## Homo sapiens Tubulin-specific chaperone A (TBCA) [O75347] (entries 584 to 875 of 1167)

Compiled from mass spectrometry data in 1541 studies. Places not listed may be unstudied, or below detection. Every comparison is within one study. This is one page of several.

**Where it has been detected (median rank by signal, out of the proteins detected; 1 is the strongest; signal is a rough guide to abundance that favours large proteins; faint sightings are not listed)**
- mammary xenograft tumor (Homo sapiens with Mus musculus)	rank 1300 of 8100 (1 study)
- kidney tubular epithelial cells	rank 1400 of 9200 (1 study)
- anus	rank 720 of 2600 (1 study)
- pancreas	rank 840 of 3600 (6 studies, 340 to 1200)
- vagina (microbial community with Homo sapiens)	rank 320 of 520 (1 study)
- stem cell-derived cardiomyocyte aggregates	rank 890 of 4000 (1 study)
- HFFF-TERT fibroblasts (Homo sapiens with Vaccinia virus)	rank 1200 of 6900 (2 studies, 1100 to 1200)
- ARPE-19 cells	rank 1200 of 6600 (2 studies, 430 to 1900)
- metastatic tumor	rank 650 of 2100 (1 study)
- ventricular zone	rank 720 of 2600 (1 study)
- left atrium	rank 1000 of 5300 (1 study)
- SK-N-SH cells	rank 820 of 3300 (1 study)
- tear fluid and conjunctival cells	rank 480 of 1100 (1 study)
- skin dermal-epidermal junction	rank 440 of 920 (1 study)
- breast tumor	rank 820 of 3200 (9 studies, middle half 400 to 950)
- bone marrow	rank 890 of 3800 (2 studies, 650 to 1100)
- memory T cells	rank 1100 of 5500 (1 study)
- low-density neutrophils	rank 820 of 3200 (1 study)
- Hep3B2.1-7 cells	rank 1200 of 6600 (1 study)
- HFFF-TERT fibroblasts	rank 1200 of 6900 (2 studies, 1100 to 1300)
- KBM-7 cells	rank 1300 of 7500 (1 study)
- AML cells	rank 1100 of 6000 (3 studies, 600 to 1400)
- bladder cancer cell lines	rank 1000 of 4900 (1 study)
- bronchial epithelial cells (Homo sapiens with Severe acute respiratory syndrome coronavirus 2)	rank 1100 of 5400 (1 study)
- CD8+ T cells	rank 750 of 2600 (3 studies, 550 to 1800)
- SF188 cells	rank 770 of 2800 (1 study)
- BT40 cells	rank 1000 of 4600 (1 study)
- HT-1080 cells	rank 1000 of 5000 (5 studies, 340 to 1700)
- UPMM2 cells	rank 810 of 3000 (1 study)
- A549 cells (Homo sapiens with Human adenovirus C serotype 5)	rank 1100 of 5600 (1 study)
- nasal secretions	rank 550 of 1400 (1 study)
- IMR-90 cells	rank 1300 of 7500 (1 study)
- tumor-associated macrophages	rank 1000 of 4700 (2 studies, 790 to 1200)
- LS1034 cells	rank 1300 of 7900 (1 study)
- skin mast cells	rank 800 of 2900 (1 study)
- glioblastoma stem cells	rank 870 of 3400 (1 study)
- subcutaneous adipose tissue	rank 830 of 3100 (4 studies, 470 to 1100)
- hepatocytes	rank 890 of 3500 (7 studies, 430 to 1900)
- retinal pigment epithelium	rank 1300 of 7100 (1 study)
- triple-negative breast cancer cells	rank 710 of 2300 (1 study)
- enteroids	rank 1200 of 6300 (1 study)
- LS174T cells	rank 1000 of 4700 (2 studies, 300 to 1800)
- bone marrow mesenchymal stromal cells	rank 1000 of 4800 (2 studies, 930 to 1200)
- naive T cells	rank 1100 of 5400 (1 study)
- air-liquid interface bronchial epithelial cultures (Homo sapiens with Rhinovirus C)	rank 660 of 1900 (1 study)
- OCI-Ly1 cells	rank 1300 of 7900 (1 study)
- A-498 cells	rank 1100 of 5300 (2 studies, 370 to 1800)
- RC-K8 cells	rank 1300 of 7800 (1 study)
- midbrain organoids	rank 1000 of 4400 (2 studies, 630 to 1400)
- primary hepatocytes	rank 1100 of 4900 (3 studies, 460 to 1500)
- adipocytes	rank 930 of 3700 (2 studies, 840 to 1000)
- Huh7 cells (Homo sapiens with MERS coronavirus)	rank 1300 of 6900 (1 study)
- HEK293T cells (Homo sapiens with Human immunodeficiency virus 2)	rank 440 of 820 (1 study)
- AML blasts	rank 1100 of 5000 (1 study)
- iPSC-derived neurons	rank 1300 of 6800 (6 studies, 410 to 1800)
- BT-474 cells	rank 1200 of 5800 (4 studies, 260 to 2700)
- oral squamous cell carcinoma	rank 1000 of 4600 (1 study)
- endometrial stromal cells	rank 550 of 1300 (1 study)
- thyroid gland	rank 970 of 4000 (3 studies, 720 to 1100)
- dermal interstitial fluid	rank 550 of 1300 (1 study)
- breast	rank 1200 of 5900 (3 studies, 770 to 2200)
- colon mucosa	rank 940 of 3700 (4 studies, 710 to 1300)
- bronchial epithelial cells (Homo sapiens with Severe acute respiratory syndrome-related coronavirus)	rank 1100 of 5400 (1 study)
- drain fluid	rank 600 of 1500 (1 study)
- HSMM-C3 cells	rank 1000 of 4100 (1 study)
- pericytes	rank 1300 of 6500 (1 study)
- trophectoderm stem cells	rank 860 of 3000 (1 study)
- foreskin fibroblasts	rank 860 of 3000 (3 studies, 740 to 980)
- HEK293T cells (Homo sapiens with Human immunodeficiency virus 1)	rank 450 of 800 (1 study)
- HL-60 cells	rank 1200 of 5400 (5 studies, 620 to 1600)
- left ventricle	rank 1100 of 5000 (5 studies, 800 to 1400)
- occipital cortex	rank 990 of 3800 (1 study)
- 786-O cells	rank 700 of 1900 (2 studies, 420 to 980)
- lung adenocarcinoma cells	rank 1200 of 5600 (3 studies, 740 to 1700)
- paraganglioma	rank 940 of 3500 (1 study)
- MRC-5 cells	rank 960 of 3500 (1 study)
- NB1 cells	rank 1500 of 8300 (2 studies, 910 to 2100)
- fibroblasts	rank 1200 of 5700 (6 studies, 690 to 1600)
- sonicate fluid	rank 710 of 1900 (2 studies, 440 to 970)
- ERα-CALUX cells	rank 1100 of 4700 (1 study)
- SW1990 cells	rank 1400 of 7000 (1 study)
- giant cell tumor of bone cells	rank 1400 of 7000 (1 study)
- jejunal mucosa	rank 1300 of 6400 (1 study)
- cerebral cortex	rank 1000 of 3700 (5 studies, 100 to 1200)
- renal proximal tubular epithelial cells	rank 1500 of 7500 (1 study)
- mural thrombus	rank 700 of 1700 (1 study)
- renal proximal tubular epithelial cells (Homo sapiens with BK polyomavirus)	rank 1500 of 7500 (1 study)
- hepatocyte spheroids	rank 950 of 3200 (3 studies, 660 to 1000)
- jejunal enterocytes	rank 1300 of 6200 (1 study)
- lung microvascular endothelial cells	rank 1100 of 4600 (1 study)
- CA1 region of hippocampus	rank 1200 of 5300 (1 study)
- infrarenal aorta	rank 820 of 2300 (1 study)
- prostate tumor orthograft (Homo sapiens with Mus musculus)	rank 920 of 3000 (1 study)
- naive pluripotent stem cells	rank 1100 of 4300 (1 study)
- dermal microvascular endothelial cells	rank 1400 of 6700 (2 studies, 690 to 2100)
- macrophages	rank 1000 of 3600 (2 studies, 910 to 1100)
- prostate tumor xenograft	rank 660 of 1500 (1 study)
- COR-L24 cells	rank 1600 of 8500 (1 study)
- meninges	rank 900 of 2800 (2 studies, 790 to 1000)
- synovial membrane	rank 1400 of 7000 (1 study)
- intestine	rank 840 of 2400 (2 studies, 370 to 1300)
- skin	rank 1000 of 3400 (9 studies, middle half 600 to 1000)
- iPS cells	rank 1000 of 3400 (5 studies, 360 to 1400)
- fibroblasts (Homo sapiens with Murine respirovirus)	rank 1500 of 7300 (1 study)
- OVSAHO cells	rank 1200 of 5000 (1 study)
- podocytes	rank 900 of 2700 (2 studies, 810 to 980)
- adipose tissue mast cells	rank 950 of 3000 (1 study)
- MUTZ-3 cells	rank 1100 of 4200 (1 study)
- CHLA-266 cells	rank 920 of 2700 (1 study)
- CuFi-5 cells	rank 1100 of 3700 (1 study)
- mitral valve	rank 770 of 1900 (2 studies, 500 to 1000)
- heart left ventricle	rank 990 of 3100 (5 studies, 730 to 1800)
- fibroblastic foci	rank 930 of 2700 (1 study)
- osteoblasts	rank 1500 of 7100 (1 study)
- esophageal epithelium	rank 900 of 2500 (1 study)
- bone marrow mesenchymal progenitor cells	rank 1100 of 3500 (1 study)
- brain	rank 1200 of 4700 (5 studies, 530 to 1400)
- premotor cortex	rank 1100 of 3700 (1 study)
- honeycomb cyst airway	rank 1100 of 3500 (1 study)
- peripheral blood leukemia cells	rank 1400 of 5600 (3 studies, 810 to 1400)
- amnion	rank 840 of 2100 (1 study)
- ovarian carcinoma	rank 1200 of 4400 (1 study)
- OECM-1 cells	rank 1500 of 6700 (1 study)
- acute myeloid leukemia cells	rank 1200 of 4300 (1 study)
- left atrial appendage	rank 860 of 2200 (1 study)
- urinary bladder	rank 1300 of 4600 (1 study)
- CaOV3 cells	rank 1300 of 5000 (1 study)
- CD34+ bone marrow cells	rank 1200 of 4100 (1 study)
- iPSC-derived cortical neurons	rank 1400 of 5500 (2 studies, 470 to 2300)
- organotypic epidermis	rank 1500 of 6700 (1 study)
- upper respiratory tract swabs (Homo sapiens with Severe acute respiratory syndrome coronavirus 2)	rank 650 of 1200 (1 study)
- ileum	rank 1100 of 3500 (1 study)
- placental villi (Homo sapiens with Zika virus)	rank 1100 of 3200 (1 study)
- cerebrospinal fluid	rank 680 of 1300 (2 studies, 670 to 690)
- endothelial cells	rank 1200 of 4300 (1 study)
- neuroepithelial stem cells	rank 1100 of 3200 (1 study)
- small airway	rank 970 of 2600 (1 study)
- C-28/I2 cells	rank 1200 of 3800 (1 study)
- brain organoids (Homo sapiens with Oropouche virus)	rank 1400 of 5200 (1 study)
- type 2 skeletal muscle fibers	rank 840 of 1900 (1 study)
- lymph node	rank 860 of 2000 (1 study)
- stratum corneum	rank 1100 of 3500 (1 study)
- testis	rank 1500 of 5700 (1 study)
- kidney	rank 1100 of 3100 (8 studies, middle half 920 to 1800)
- bronchial epithelial cells	rank 1200 of 3700 (3 studies, 94 to 1300)
- cervical squamous cell carcinoma cells	rank 1600 of 6300 (1 study)
- brainstem	rank 1200 of 4000 (1 study)
- retina	rank 1300 of 4100 (2 studies, 1200 to 1300)
- HFFF-TERT fibroblasts (Homo sapiens with Human betaherpesvirus 5)	rank 1700 of 7000 (2 studies, 960 to 2400)
- NCM460 cells	rank 740 of 1300 (1 study)
- entorhinal cortex	rank 1400 of 4800 (1 study)
- right atrial appendage	rank 1300 of 3900 (1 study)
- myotubes	rank 1000 of 2500 (3 studies, 210 to 1500)
- liver sinusoidal endothelial cells	rank 1700 of 6800 (1 study)
- peripheral blood AML blasts	rank 1500 of 5500 (1 study)
- pheochromocytoma cells	rank 1200 of 3600 (1 study)
- placental villi	rank 1200 of 3200 (1 study)
- RD cells (Homo sapiens with Enterovirus A71)	rank 1100 of 2600 (1 study)
- KURAMOCHI cells	rank 1500 of 5100 (1 study)
- 1321N1 cells	rank 2200 of 11000 (1 study)
- RERF-LC-KJ cells	rank 1200 of 3300 (1 study)
- HFF-1 cells (Homo sapiens with Human betaherpesvirus 5)	rank 1500 of 5100 (1 study)
- pelvis bone marrow	rank 1500 of 5500 (1 study)
- OV231 cells	rank 1800 of 7200 (1 study)
- thyroid	rank 930 of 1900 (3 studies, 800 to 1400)
- K029A cells	rank 1700 of 6600 (1 study)
- kidney cortex	rank 1200 of 3100 (3 studies, 260 to 1200)
- mammary epithelial and breast cancer cell lines	rank 1400 of 4300 (1 study)
- surgical drain fluid	rank 870 of 1700 (1 study)
- OE19 cells	rank 1200 of 3200 (1 study)
- glomeruli	rank 860 of 1600 (3 studies, 400 to 930)
- H292 cells	rank 890 of 1700 (1 study)
- left ventricle myocardium	rank 1100 of 2700 (3 studies, 450 to 1900)
- cultured breast cell line	rank 1800 of 6900 (1 study)
- brown adipocytes	rank 1200 of 3100 (1 study)
- mature monocyte-derived dendritic cells (Homo sapiens with human herpesvirus 1)	rank 1300 of 3800 (1 study)
- amniotic fluid cells	rank 920 of 1800 (3 studies, 800 to 920)
- THP-1 macrophages (Homo sapiens with Vaccinia virus)	rank 1900 of 7200 (1 study)
- mesangial cells	rank 1800 of 6800 (1 study)
- iPSC-derived cardiac cells	rank 1800 of 6800 (1 study)
- glomerulus	rank 960 of 1800 (4 studies, 760 to 1100)
- SUIT-2.028 cells	rank 940 of 1700 (1 study)
- RH36 cells	rank 1500 of 4300 (1 study)
- lung alveoli	rank 920 of 1700 (1 study)
- Hs 578T cells	rank 1700 of 5600 (2 studies, 1200 to 2200)
- HSC-6 cells	rank 1300 of 3200 (1 study)
- MO3.13 cells	rank 1000 of 2000 (3 studies, 360 to 1200)
- soleus muscle	rank 1600 of 4700 (2 studies, 1400 to 1700)
- nasal mucosa	rank 1400 of 4000 (1 study)
- mature monocyte-derived dendritic cells	rank 1400 of 3800 (1 study)
- motor cortex	rank 1300 of 3000 (1 study)
- skeletal muscle	rank 1100 of 2100 (12 studies, middle half 800 to 1300)
- valve interstitial cells	rank 2000 of 7600 (1 study)
- tonsil	rank 1400 of 3600 (2 studies, 820 to 2000)
- C-33 A cells	rank 860 of 1400 (1 study)
- sputum	rank 1000 of 1800 (3 studies, 360 to 1200)
- iris	rank 1200 of 2800 (1 study)
- carotid atherosclerotic plaque	rank 1300 of 3000 (2 studies, 760 to 1900)
- cardiac microtissue	rank 1400 of 3300 (1 study)
- gastric tumor tissue immune cells	rank 980 of 1600 (1 study)
- breast cell lines	rank 1200 of 2300 (1 study)
- trigeminal ganglion	rank 1200 of 2300 (1 study)
- spleen	rank 1400 of 3200 (1 study)
- KM12 cells	rank 1800 of 5500 (2 studies, 1100 to 2500)
- gastric tumor tissue	rank 950 of 1500 (1 study)
- skeletal muscle myotubes	rank 1400 of 3400 (2 studies, 960 to 1900)
- NCI-H929 cells	rank 2300 of 8500 (1 study)
- astrocytes (Homo sapiens with Severe acute respiratory syndrome coronavirus 2)	rank 1900 of 5600 (1 study)
- circulating osteoprogenitor cells	rank 1300 of 2900 (1 study)
- skull bone marrow	rank 1600 of 4300 (1 study)
- Patu-T cells	rank 1300 of 2800 (1 study)
- bone marrow stromal stem cells	rank 1500 of 3700 (1 study)
- mature scar	rank 960 of 1400 (1 study)
- occipital artery	rank 1700 of 4200 (1 study)
- KM12L4a cells	rank 1900 of 5600 (1 study)
- pancreatic tumor epithelium	rank 1500 of 3200 (1 study)
- urine	rank 1200 of 2200 (5 studies, 910 to 1700)
- A673 cells	rank 2000 of 5900 (2 studies, 1000 to 3000)
- LN-229 cells	rank 1200 of 2000 (2 studies, 490 to 1800)
- visceral adipose tissue	rank 1300 of 2300 (3 studies, 450 to 1300)
- gastric tumor stroma	rank 1000 of 1500 (1 study)
- OMM2.3 cells	rank 1500 of 3300 (1 study)
- adipose-derived stem cells	rank 1500 of 3100 (1 study)
- distal colon	rank 1100 of 1600 (1 study)
- type 1 skeletal muscle fibers	rank 1200 of 1900 (1 study)
- metastatic pancreatic ductal adenocarcinoma tumor	rank 2300 of 7000 (1 study)
- proximal colon	rank 1100 of 1600 (1 study)
- oocytes	rank 1200 of 1900 (1 study)
- MDA-MB-231-LM2 cells	rank 2100 of 5600 (1 study)
- muscle-tendon tissue	rank 1500 of 3000 (1 study)
- meibomian gland carcinoma cells	rank 1700 of 3800 (1 study)
- SU.86.86 cells	rank 2500 of 7900 (1 study)
- skeletal muscle fibers	rank 1400 of 2400 (4 studies, 660 to 1800)
- hepatic stellate cells	rank 2200 of 6400 (1 study)
- right ventricle myocardium	rank 1400 of 2600 (1 study)
- epithelium overlying fibroblastic foci	rank 1400 of 2500 (1 study)
- pancreatic tumor stroma	rank 1200 of 1900 (1 study)
- SCC-25 cells	rank 1700 of 3300 (1 study)
- bone marrow stromal cells	rank 1600 of 2800 (2 studies, 490 to 2600)
- HMC3 cells	rank 2600 of 8100 (2 studies, 2000 to 3300)
- temporal artery	rank 1900 of 4200 (1 study)
- iPSC-derived astrocytes	rank 2500 of 6800 (4 studies, 450 to 3800)
- lung tumor	rank 2100 of 4700 (5 studies, 610 to 2800)
- proximal tubular epithelial cells	rank 2400 of 6400 (1 study)
- carotid artery	rank 1400 of 2200 (1 study)
- JJN-3 cells	rank 2800 of 8400 (1 study)
- thoracic aorta	rank 2500 of 6800 (1 study)
- skin tumor	rank 2500 of 6500 (1 study)
- LM2 cells	rank 2600 of 7400 (1 study)
- placenta barrier model	rank 2600 of 7000 (1 study)
- olfactory bulb	rank 1700 of 3000 (2 studies, 1300 to 2100)
- vertebra bone marrow	rank 2300 of 5400 (1 study)
- PEO1 cells	rank 2500 of 6300 (1 study)
- ABC-1 cells	rank 1900 of 3300 (1 study)
- Tig120 fibroblasts	rank 1900 of 3500 (1 study)
- differentiated neurons	rank 1900 of 3200 (1 study)
- intermediate monocytes	rank 2100 of 4100 (1 study)
- astrocytes (Homo sapiens with Human immunodeficiency virus 1 with Severe acute respiratory syndrome coronavirus 2)	rank 2500 of 5600 (1 study)
- HCCLM3 cells	rank 2600 of 5800 (1 study)
- NCI-H838 cells	rank 1900 of 3100 (1 study)
- sensorimotor cortex	rank 1900 of 3200 (1 study)
- sperm	rank 2400 of 5000 (4 studies, 1100 to 3800)
- MCF7-TR cells	rank 1900 of 3100 (1 study)
- HLE-B3 cells	rank 2300 of 4600 (1 study)
- fibroblasts (Homo sapiens with Human betaherpesvirus 5)	rank 2900 of 6900 (1 study)
- KYSE-270 cells	rank 3300 of 8300 (1 study)
- middle temporal gyrus	rank 2100 of 3200 (1 study)
- blood	rank 2100 of 3400 (1 study)
- HFFF-TERT fibroblasts (Homo sapiens with human cytomegalovirus)	rank 2900 of 5800 (1 study)
- olfactory mucosa	rank 2200 of 3300 (1 study)
- bile duct	rank 2600 of 4600 (1 study)
- iPSC-derived endothelial cells	rank 3400 of 6700 (1 study)
- SCaBER cells	rank 3200 of 5400 (1 study)
- D283 Med cells	rank 4600 of 9600 (1 study)
- craniopharyngioma	rank 3600 of 5300 (1 study)

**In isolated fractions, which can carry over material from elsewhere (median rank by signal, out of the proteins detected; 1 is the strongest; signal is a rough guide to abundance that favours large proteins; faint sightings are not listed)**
- MDA-MB-231 cells, cytosol	rank 49 of 4200 (1 study)
- MDA-MB-231 cells, membranes	rank 56 of 4300 (1 study)
- stomach, ultrafiltrate fraction (<10 kDa)	rank 21 of 410 (1 study)
- HEK293 cells, culture medium	rank 69 of 2500 (1 study)
- HEK293 cells, cytosol	rank 91 of 3500 (1 study)
- hippocampus, lysis buffer extract	rank 110 of 4300 (1 study)
- MIA PaCa-2 cells, soluble fraction	rank 72 of 2000 (1 study)
- breast cancer cell lines, culture medium	rank 69 of 1500 (1 study)
- MDS-L cells, nucleus	rank 92 of 2400 (1 study)
- blood, depleted of abundant proteins	rank 67 of 1100 (1 study)
- neuroblastoma tumoroids, culture medium	rank 73 of 1200 (1 study)
- iPSC-derived motor neurons, synaptosomes	rank 130 of 3300 (1 study)
- MIA PaCa-2 cells, culture medium	rank 130 of 2500 (3 studies, 100 to 300)
- MCF7 cells, cytosol	rank 82 of 810 (1 study)
- stomach, ultrafiltrate below 10 kDa	rank 130 of 1700 (1 study)
- SW480 cells, culture medium	rank 190 of 3700 (2 studies, 90 to 290)
- induced pluripotent stem cells, culture medium	rank 120 of 1600 (1 study)